CELE_Y106G6D.7 – RRM domain-containing protein in Caenorhabditis elegans

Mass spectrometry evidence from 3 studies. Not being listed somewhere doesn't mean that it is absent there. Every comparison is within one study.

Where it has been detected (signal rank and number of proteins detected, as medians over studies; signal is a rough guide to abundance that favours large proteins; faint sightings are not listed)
* young adult | rank 2800 of 5400 (1 study)

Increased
* UV-B (60 mJ/cm2, 6 h) vs mock treatment — whole L1 larvae of Caenorhabditis elegans (wild type N2) — 1.6x (n=5)

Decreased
* adult day 12 vs adult day 2, both control RNAi — whole adult Caenorhabditis elegans worms fed E. coli HT115 — 1.7x (n=5)